== LOC100789781 – Cytochrome c domain-containing protein in Glycine max ==

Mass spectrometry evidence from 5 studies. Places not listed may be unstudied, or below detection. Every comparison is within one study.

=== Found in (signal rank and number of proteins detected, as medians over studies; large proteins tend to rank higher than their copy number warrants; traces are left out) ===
* alternative protein food: rank 960 of 4300 (1 study)
* leaf: rank 810 of 1900 (3 studies, 500 to 960)
* root: rank 1700 of 5500 (1 study)